# Plasmodium falciparum ATP synthase subunit epsilon, mitochondrial, putative (PF3D7_0715500) [Q8IBU5]

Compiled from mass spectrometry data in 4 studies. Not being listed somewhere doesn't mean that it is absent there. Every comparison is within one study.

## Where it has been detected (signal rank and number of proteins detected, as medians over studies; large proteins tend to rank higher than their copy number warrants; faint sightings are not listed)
• stage V gametocytes: rank 390 of 2300 (1 study)
• gametocytes: rank 720 of 4300 (1 study)
• cultured cells: rank 1800 of 3900 (2 studies, 1100 to 2400)
• asexual blood stage (Plasmodium falciparum with Homo sapiens): rank 2800 of 5900 (1 study)

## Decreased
• GD1 knockout vs wild type, day 5 [Plasmodium falciparum gametocytes in cultured human red blood cells]: 1.9-fold (n=5)